# ARGLU1 interactors captured by crosslinked immunoprecipitation (RIME) from dexamethasone-treated mouse Neuro-2a cells

Endogenous ARGLU1 was immunoprecipitated from formaldehyde- and DSG-crosslinked mouse Neuro-2a cells that had been treated for 4 h with dexamethasone, a synthetic glucocorticoid that activates the glucocorticoid receptor. The pull-down was compared with a normal rabbit IgG pull-down from cells given the same treatment. ARGLU1 coactivates the glucocorticoid receptor and associates with splicing factors through its arginine-rich N-terminus.

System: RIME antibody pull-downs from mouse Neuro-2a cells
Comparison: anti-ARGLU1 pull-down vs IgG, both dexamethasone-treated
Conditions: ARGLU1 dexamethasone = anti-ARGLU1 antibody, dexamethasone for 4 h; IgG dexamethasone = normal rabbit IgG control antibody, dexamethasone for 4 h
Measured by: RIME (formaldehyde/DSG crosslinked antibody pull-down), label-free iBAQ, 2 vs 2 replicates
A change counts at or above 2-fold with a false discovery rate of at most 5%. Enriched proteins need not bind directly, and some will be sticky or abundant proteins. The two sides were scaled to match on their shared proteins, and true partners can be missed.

Of 675 proteins compared, 76 were enriched.

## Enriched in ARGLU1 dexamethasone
Srsf1: 180-fold, 2/2 agree; Cpsf7: 180-fold, 2/2 agree; Bclaf1: 140-fold, 2/2 agree; Arglu1: 120-fold, 2/2 agree; Mfap1b/Mfap1a: 110-fold, 2/2 agree; Son: 96-fold, 2/2 agree; Sf3b3: 94-fold, 2/2 agree; Sf3b1: 77-fold, 2/2 agree; Ddx23: 77-fold, 2/2 agree; Cwc22: 67-fold, 2/2 agree; Zc3h11a: 57-fold, 2/2 agree; Ik: 47-fold, 2/2 agree; Srsf2: 45-fold, 2/2 agree; Frg1: 44-fold, 2/2 agree; Actr1b: 43-fold, 2/2 agree; Luc7l: 40-fold, 2/2 agree.
Rnps1: 39-fold, 2/2 agree; Srrm2: 35-fold, 2/2 agree; Snrpa1: 31-fold, 2/2 agree; Ncoa5: 28-fold, 2/2 agree; Acin1: 27-fold, 2/2 agree; Snrnp200: 26-fold, 2/2 agree; Bcas2: 25-fold, 2/2 agree; Ppp1r8: 25-fold, 2/2 agree; Nsun2: 22-fold, 2/2 agree; Ctnnbl1: 22-fold, 2/2 agree; Luc7l2: 20-fold, 2/2 agree; Rbm26: 20-fold, 2/2 agree; Hsph1: 19-fold, 2/2 agree; Prpf40a: 17-fold, 2/2 agree; Naca: 15-fold, 2/2 agree; Hnrnpul2: 15-fold, 2/2 agree.
Snw1: 13-fold, 2/2 agree; Rbm39: 12-fold, 2/2 agree; Trir: 12-fold, 2/2 agree; Abce1: 11-fold, 2/2 agree; Plec: 10-fold, 2/2 agree; Prpf38a: 9.8-fold, 2/2 agree; Stoml2: 9.7-fold, 2/2 agree; Tkt: 9.4-fold, 2/2 agree; Eftud2: 9-fold, 2/2 agree; Srsf3: 7.8-fold, 2/2 agree; Dhx30: 7.4-fold, 2/2 agree; Thrap3: 7.4-fold, 2/2 agree; Fubp1: 7.4-fold, 2/2 agree; Fkbp4: 5.9-fold, 2/2 agree; Khsrp: 5.7-fold, 2/2 agree; Sf3a1: 5.2-fold, 2/2 agree.
Srsf5: 5.1-fold, 2/2 agree; Mcm6: 5-fold, 2/2 agree; Hnrnpl: 3.8-fold, 2/2 agree; Hnrnpf: 3.6-fold, 2/2 agree; Erh: 3-fold, 2/2 agree; Eif4a3: 2.9-fold, 2/2 agree; Pin1: 2.1-fold, 2/2 agree.

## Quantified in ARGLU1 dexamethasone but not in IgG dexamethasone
Srsf10: 2/2 replicates; Tra2b: 2/2 replicates; Psma5: 2/2 replicates; Fkbp1a: 2/2 replicates; Srrm1: 2/2 replicates; Rsrc2: 2/2 replicates; Luc7l3: 2/2 replicates; Ptma: 2/2 replicates; Prp4k: 2/2 replicates; Snrnp27: 2/2 replicates; Zc3h14: 2/2 replicates; Srek1: 2/2 replicates; Vasp: 2/2 replicates; Agpat2: 2/2 replicates; Rsl1d1: 2/2 replicates; Htra2: 2/2 replicates; Cstf2: 2/2 replicates; Rbm5: 2/2 replicates; Rplp2: 2/2 replicates; Ddx41: 2/2 replicates; Ppig: 2/2 replicates.

Alongside ARGLU1, the most enriched proteins are SR and SR-related splicing regulators (Srsf1, Srsf2, Srsf10, Tra2b, Son, Srrm1, Srrm2, Luc7l family), U2 snRNP SF3B subunits and the U5 helicase Snrnp200. The nuclear receptor coactivator Ncoa5 is also enriched.